**Batf Basic leucine zipper transcriptional factor ATF-like, Mus musculus [O35284]**

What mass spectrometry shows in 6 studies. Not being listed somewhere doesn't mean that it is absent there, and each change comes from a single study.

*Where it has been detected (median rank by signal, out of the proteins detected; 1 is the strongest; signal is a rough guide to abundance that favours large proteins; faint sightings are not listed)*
* Th2 cells [#1200 of 7200 (1 study)]

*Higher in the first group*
* primary B cells from mouse lymph nodes | activated vs naive | quantified only in Activated control (n=3)
* CD19+ B cells sorted from lymph nodes of adult C57BL/6 mice | LPS and IL-4 (24 h) vs naive | quantified only in LPS + IL-4 (n=3)
* B cells purified from lymph nodes of adult C57BL/6 mice | anti-CD40 (40 h) vs naive | quantified only in CD40 (n=3)
* B cells purified from lymph nodes of adult C57BL/6 mice | anti-CD40 + IL-4 (40 h) vs naive | quantified only in CD40 + IL-4 (n=3)
* B cells purified from lymph nodes of adult C57BL/6 mice | anti-IgM (40 h) vs naive | quantified only in IgM (n=3)
* B cells purified from lymph nodes of adult C57BL/6 mice | anti-IgM + anti-CD40 (40 h) vs naive | quantified only in IgM + CD40 (n=3)
* B cells purified from lymph nodes of adult C57BL/6 mice | anti-IgM + anti-CD40 + IL-4 (40 h) vs naive | quantified only in IgM + CD40 + IL-4 (n=3)
* primary CD4+ T cells from mice transduced with an empty vector | CD3/CD28 activation for 24 h vs non-stimulated, empty vector | 2x (n=4)
* primary CD4+ T cells from mice transduced with an empty vector | CD3/CD28 activation for 48 h vs non-stimulated, empty vector | 2.7x (n=4)
* cultured primary mouse mast cells | IL-4 vs untreated | 2.9x (n=4)
* cultured primary mouse mast cells | IgE and IL-4 vs untreated | 3.7x (n=4)
* cultured primary mouse mast cells | IL-4 and IL-33 vs untreated | 2.5x (n=4)
* cultured primary mouse mast cells | IgE, IL-4 and IL-33 vs untreated | 2.6x (n=4)
* in vitro-expanded IL-17-producing γδ T cells from mouse lymph nodes | IL-1β and IL-23 (psoriatic) vs IL-7 alone (homeostatic) | quantified only in Psoriatic (n=12)

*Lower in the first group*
* in vitro activated cytotoxic T lymphocytes from mouse, maintained in IL-2 | Usp30 knockout vs wild type, both restimulated with anti-CD3 for 4.5 h | 2.4x (n=4)
* in vitro activated cytotoxic T lymphocytes from mouse, maintained in IL-2 | cycloheximide vs none, during 4.5 h anti-CD3 restimulation, wild type | 4.1x (n=4)